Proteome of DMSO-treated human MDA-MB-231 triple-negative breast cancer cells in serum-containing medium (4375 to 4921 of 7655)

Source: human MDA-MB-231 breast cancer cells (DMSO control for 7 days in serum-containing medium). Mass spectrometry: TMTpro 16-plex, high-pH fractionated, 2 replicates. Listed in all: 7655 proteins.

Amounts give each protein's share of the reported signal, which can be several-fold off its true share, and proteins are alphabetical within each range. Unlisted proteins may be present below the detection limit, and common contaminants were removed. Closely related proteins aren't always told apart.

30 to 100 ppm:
AAGAB
ABHD6
ABL2
ACP6
ACTR5
ADAM8
ADAT1
AGGF1
AGTPBP1
AKAP10
AKAP17A
ALG2
ALG6
ALMS1
ANKRD27
ANKRD52
ANKS1A
ANO6
AP1S1
APC
ATF7IP
ATG9A
ATP11C
ATP5MF
ATRIP
BACC1
BACH1
BCAM
BID
BLOC1S1
BLOC1S3
BLTP2
BRCA1
BRD7
C14orf119
C2CD2L
C5orf24
C8orf82
CACUL1
CANT1
CAV2
CBX2
CCDC85C
CCDC97
CD40
CDA
CDC45
CDCA3
CENPS
CENPU
CEP41
CFAP36
CHML
CHPF2
CHST14
CIC
COL4A2
COL6A1
COMMD1
COMMD2
COMMD7
COPS7B
COX7A2
CPS1
CRABP2
CREBBP
CRTC1
CTNNAL1
CYB5R4
CYHR1
DAB2IP
DCAF6
DDX60L
DGUOK
DHODH
DHRS11
DHRS4
DHTKD1
DHX40
DLG5
DTWD1
DUS2
DUSP4
DYNC2I2
EAF1
ECSIT
EDRF1
EEFSEC
EFHD1
ELF1
ELP4
ENDOD1
EPB41
ERMP1
ESS2
EVI2A
EXOC6
EYA3
FAM20B
FAM76B
FBXO3
FBXO38
FCF1
FIBP
FKBP14
FLYWCH2
FMN1
FOXG1
FPGS
FRMD5
FTSJ1
GAN
GAS2L1
GCFC2
GCSH
GFM2
GLRX
GMEB2
GNPDA2
GPR107
GPX1
GRB10
GTF2H3
HAGH
HAUS5
HAX1
HDAC7
HEG1
HLA-B
HMGN5
HS1BP3
HSDL1
IFITM2
ING1
INTS8
INTS9
IRAK4
ISCA2
JAGN1
JTB
KCMF1
KIAA2013
KNOP1
L2HGDH
LAMTOR1
LCLAT1
LLPH
LRRC20
LRRC42
LYSMD2
MACO1
MAPK9
MCUR1
MECOM
MED15
MED18
MED28
MELTF
MFN1
MGAT2
MGST3
MIEN1
MIS18BP1
MITD1
MMGT1
MPDZ
MRPL10
MRPL21
MRPL43
MTG1
MTM1
MTMR6
MXRA7
MYL6B
NAA80
NCOA4
NDUFA7
NDUFB7
NFYB
NHSL1
NIT1
NOL3
NOL9
NOP9
NRM
NUBP2
NUDT19
OPA3
PAGE5
PCSK9
PDCD2
PDCL
PDLIM2
PEX11B
PFKFB2
PGGT1B
PHC3
PHF19
PIK3R1
PIR
PMS2
PNMA1
POLE
POLR2L
POLR3E
POMP
POU2F1
PRAG1
PRCP
PRKAB1
PRMT7
PRR12
PRTFDC1
PTCD1
PTGR1
PTTG1
PUDP
PYROXD2
Uncharacterized protein DKFZp434B061 (Q9UF83)
QRSL1
RABL6
RAD1
RAD17
RANBP6
RASA2
RBMX2
REPIN1
RFK
RHOF
RILPL1
RINT1
RIOK3
RMND5A
RNF10
RNF167
RNF181
RNF25
RNF34
RPP25
RPS6KA5
RPS6KB1
RPS6KC1
RPUSD4
RRAGA
RRAS
RREB1
RTL8C
RUFY2
RWDD4
RXRB
SAP130
SAR1B
SBF1
SCRN2
SEPTIN6
SETD1A
SF3B5
SH3BP5L
SIKE1
SIPA1L1
SIRT2
SLC17A5
SLC25A19
SLX9
SMARCD1
SMG5
SNAPC1
SNRNP27
SNX33
SPATA20
SPRYD7
SSR4
STAMBPL1
STK33
STRBP
SYTL4
TAF5
TAF6
TCF12
TDRKH
TECPR2
TGFB2
TIA1
TIMMDC1
TIMP3
TKFC
TLE1
TLK1
TM9SF1
TMCO3
TMEM115
TMEM131
TMEM167B
TMEM205
TMEM63B
TOM1
TOR1B
TPMT
TRADD
TRAPPC5
TRAPPC9
TRIM16
TRIM3
TRIM47
TSPAN14
TSPAN3
TSPO
TTC17
TUBA1A
UBXN6
UCK2
ULBP2
UQCC3
UQCR10
URM1
USP33
UXS1
VMA21
VPS37A
VPS52
VPS8
VTI1A
WASHC3
WDCP
WDR18
WDR55
YJU2
YJU2B
ZC3H8
ZDHHC20
ZDHHC6
ZNF24
ZNF451

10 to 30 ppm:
AAMDC
AARS2
ABCC5
ABI1
ACTR1B
ADA
ADAMTS1
ADISSP
AGPAT1
AKR1C3
AKT1S1
ALAD
ANKRD11
ANKRD40
ANKZF1
APOL2
APTX
ARHGEF17
ARL8B
ARMCX2
ASDURF
ATP11B
ATP5MK
ATP6AP1
ATP6AP2
ATP8B1
ATXN3
BAG4
BCAS3
BCR
BCS1L
BDH2
BLOC1S2
BTBD10
C5orf22
CCDC127
CCDC174
CDC34
CDC42EP2
CDC6
CERS6
CFAP97
CGN
CHURC1
CMC4
CNOT4
COMMD5
COMMD8
COPRS
COQ3
CORO1A
COX19
CRELD2
CUSTOS
CYB5A
DCUN1D3
DIP2A
DMXL1
DNAJC17
DYNLL2
EDEM3
EI24
EIF4ENIF1
EMP3
ETS1
FADS1
FAM177A1
FAM98C
FARP1
FARS2
FBXO5
FIG4
FNIP1
FSAF1
GABPB1
GALNT10
GATD1
GNAI3
GNB2
GPR108
GSTM2
GTF3C2
HAUS4
HDDC2
HEATR5A
HMG20A
HSD17B7
HSPA2
IFNGR1
IFT74
IFT81
KATNAL1
KCTD9
KDM3A
KDM5C
KIF13A
LAMTOR3
LPAR1
LRRC8D
MAP4K3
MECR
MED10
MEN1
METTL17
MGAT1
MIS12
MKLN1
MOCS3
MRGBP
MRPL33
MTMR12
NADK2
NADSYN1
NDE1
NDUFA6
NDUFAF3
NDUFAF7
NDUFB4
NEURL4
NME3
NMRAL1
NSL1
OBI1
ORC6
PAPOLG
PARD6B
PEAK1
PEX5
PIAS1
PLCD1
PLCD3
PLGRKT
PLP2
PMF1
POFUT2
POLA2
POLE4
POLG
POTEJ
PPOX
PPP1R11
PXK
QSOX1
RAB22A
RAB30
RALB
RALGAPB
RB1CC1
RBBP8
RBM15B
RETREG2
RETREG3
RIN1
RLIG1
RNF121
ROBO1
RSBN1
RSPRY1
S100A3
SAMD4A
SCPEP1
SDHAF4
SEC11C
SGPP1
SH3D19
SLC39A10
SMAD2
SMCR8
SMIM15
SMYD4
SORBS3
SP3
STK26
STX10
SYNE3
SYPL1
TACSTD2
TAF7
TBC1D10B
TBCEL
TBPL1
TCP11L1
TGFBRAP1
TGIF2LX
THBD
TIMM29
TMEM167A
TMEM192
TNFRSF10A
TPM2
TRIM11
TSR3
TWSG1
UBE2L6
UBE3B
UGCG
USP25
USP3
UVRAG
VANGL1
VMA12
VPS35L
WASHC2C
WDR83
XXYLT1
ZBTB33
ZC3HAV1L
ZDHHC17
ZFAND6
ZNF22
ZNF318
ZNF787
ZNHIT2
ZYG11B